Title: bFGF-induced phosphorylation in human D425 medulloblastoma cells pretreated with the MAP4K4 inhibitor Prostetin (1 to 107 of 214)

Serum-starved D425 medulloblastoma cells were pretreated for an hour with 250 nM Prostetin, a small-molecule inhibitor of the kinase MAP4K4. They then received basic fibroblast growth factor (bFGF) or PBS for five minutes, and phosphopeptides were enriched on Fe-NTA beads. MAP4K4 acts in cell migration and invasion, while bFGF signals through FGF receptors and FRS2 to the ERK pathway.

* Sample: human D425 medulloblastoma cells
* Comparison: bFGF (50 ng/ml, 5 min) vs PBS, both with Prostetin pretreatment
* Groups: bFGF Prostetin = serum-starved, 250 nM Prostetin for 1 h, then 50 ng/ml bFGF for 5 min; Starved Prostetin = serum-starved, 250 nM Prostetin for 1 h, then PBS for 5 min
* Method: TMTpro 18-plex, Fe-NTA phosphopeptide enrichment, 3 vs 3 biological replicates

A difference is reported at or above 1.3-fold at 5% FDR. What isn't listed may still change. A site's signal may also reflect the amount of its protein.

Of 16329 phosphorylation sites compared, 181 were higher and 33 lower in “bFGF Prostetin” than in “Starved Prostetin”.

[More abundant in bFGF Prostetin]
symbol	site	accession	fold	same direction in
MAPK1	Y187	P28482	6.8x	3/3
ARHGEF12	T703	Q9NZN5	4.7x	3/3
GGA2	S177	Q9UJY4	4.1x	3/3
MAPK3	Y204	P27361	3.9x	3/3
TPR	T2116	P12270	3.8x	3/3
TJP2	S163	Q9UDY2	3.8x	3/3
MAPK1	T185	P28482	3.7x	3/3
RPS6KA1	S380	Q15418	3.1x	3/3
TPR	S2155	P12270	3x	3/3
BRAF	S151	P15056	3x	3/3
RAI1	T1068	Q7Z5J4	2.9x	3/3
GAB2	S543	Q9UQC2	2.9x	3/3
SHROOM3	S816	Q8TF72	2.9x	3/3
RPS6KA1	S732	Q15418	2.9x	3/3
SRGAP3	S858	O43295	2.8x	3/3
SHROOM3	S403	Q8TF72	2.8x	3/3
CEP170	S1160	Q5SW79	2.7x	3/3
RPS6KA1	S369	Q15418	2.6x	3/3
FASN	S831	P49327	2.6x	3/3
MAP7D3	S524	Q8IWC1	2.5x	3/3
PCM1	S1283	Q15154	2.5x	3/3
PHLDB2	S415	Q86SQ0	2.4x	3/3
SHROOM3	S1279	Q8TF72	2.4x	3/3
GGA2	S400	Q9UJY4	2.4x	3/3
CDC25C	T48	P30307	2.4x	3/3
CABIN1	T1927	Q9Y6J0	2.3x	3/3
MELK	T428	Q14680	2.3x	3/3
STAU2	S440	Q9NUL3	2.3x	3/3
USP13	S40	Q92995	2.3x	3/3
ARHGEF18	T1345	Q6ZSZ5	2.3x	3/3
PPP1R12A	S507	O14974	2.2x	3/3
FBRSL1	S487	Q9HCM7	2.2x	3/3
C15orf39	T364	Q6ZRI6	2.2x	3/3
AHNAK	S5110	Q09666	2.2x	3/3
TOP2B	S1476	Q02880	2.2x	3/3
ADAM17	T735	P78536	2.2x	3/3
NUP214	S433	P35658	2.2x	3/3
RGS12	S172	O14924	2.2x	3/3
RPS6KB1	T444	P23443	2.2x	3/3
DDX20	S500	Q9UHI6	2.2x	3/3
RAB11FIP2	S388	Q7L804	2.1x	3/3
STK10	T952	O94804	2.1x	3/3
CDC27	S364	P30260	2.1x	3/3
PJA1	S265	Q8NG27	2.1x	3/3
SHROOM3	S1173	Q8TF72	2x	3/3
CDKL5	S407	O76039	2x	3/3
ZFP36L2	S125	P47974	2x	3/3
GPATCH8	T293	Q9UKJ3	2x	3/3
PHLDB2	S212	Q86SQ0	2x	3/3
ARAF	T181	P10398	1.9x	3/3
RNF10	S128	Q8N5U6	1.9x	3/3
ARFIP1	T361	P53367	1.9x	3/3
RPRD2	S581	Q5VT52	1.9x	3/3
MTSS2	S601	Q765P7	1.9x	3/3
LIN9	S65	Q5TKA1	1.9x	3/3
TAB3	S645	Q8N5C8	1.9x	3/3
NFATC4	S272	Q14934	1.9x	3/3
RPS6KA3	S375	P51812	1.9x	3/3
BLTP1	S3653	Q2LD37	1.9x	3/3
INPPL1	T958	O15357	1.8x	3/3
PPP6R1	S726	Q9UPN7	1.8x	3/3
POLA1	T219	P09884	1.8x	3/3
KMT2D	S2726	O14686	1.8x	3/3
CCDC86	S217	Q9H6F5	1.8x	3/3
SOS1	S1134	Q07889	1.8x	3/3
PHF8	S1021	Q9UPP1	1.8x	3/3
EIF2A	S526	Q9BY44	1.8x	3/3
WDR62	S49	O43379	1.8x	3/3
CASKIN1	S826	Q8WXD9	1.7x	3/3
NBN	T497	O60934	1.7x	3/3
ZDHHC5	S409	Q9C0B5	1.7x	3/3
HMGXB4	S197	Q9UGU5	1.7x	3/3
POLR2M	S179	P0CAP2	1.7x	3/3
MAPRE1	S155	Q15691	1.7x	3/3

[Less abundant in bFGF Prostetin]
gene	residue	protein id	fold	same direction in
RPL19	S189	P84098	3.1x	3/3
POLR3G	S157	O15318	1.8x	3/3
TOP2A	S1377	P11388	1.7x	3/3
C2CD5	S295	Q86YS7	1.6x	3/3
SRRM2	S222	Q9UQ35	1.6x	3/3
TPD52	S36	P55327	1.6x	3/3
BPTF	S1310	Q12830	1.6x	3/3
SATB2	S39	Q9UPW6	1.6x	3/3
ACAP2	T244	Q15057	1.5x	3/3
PRKAG2	S71	Q9UGJ0	1.5x	3/3
CEP170	S807	Q5SW79	1.5x	3/3
TACC2	S2317	O95359	1.5x	3/3
IMMT	S106	Q16891	1.5x	3/3
CDK13	T1147	Q14004	1.5x	3/3
SON	S1782	P18583	1.4x	3/3
CUL3	S684	Q13618	1.4x	3/3
SPTBN1	T2187	Q01082	1.4x	3/3
MAP4	S60	P27816	1.4x	3/3
BBX	S844	Q8WY36	1.4x	3/3
TNFAIP8L2	S5	Q6P589	1.4x	3/3
PRKCI	T412	P41743	1.4x	3/3
TEX2	S266	Q8IWB9	1.4x	3/3
EEF1D	S162	P29692	1.4x	3/3
ARHGEF25	T565	Q86VW2	1.4x	3/3
MAP4	S853	P27816	1.4x	3/3
IBTK	S1004	Q9P2D0	1.3x	3/3
CABLES1	S291	Q8TDN4	1.3x	3/3
FRS2	S221	Q8WU20	1.3x	3/3
KPNA3	S60	O00505	1.3x	3/3
ABL2	S783	P42684	1.3x	3/3
SMARCA4	T1423	P51532	1.3x	3/3
SAFB2	S207	Q14151	1.3x	3/3
FMNL2	S679	Q96PY5	1.3x	3/3

The canonical ERK response is intact. Phosphorylation rises on the ERK2 activation loop (MAPK1 Y187, 6.8-fold; T185), on ERK1 Y204, on three RSK1 sites and on BRAF S151. Phosphorylation of FRS2 at S221 falls slightly.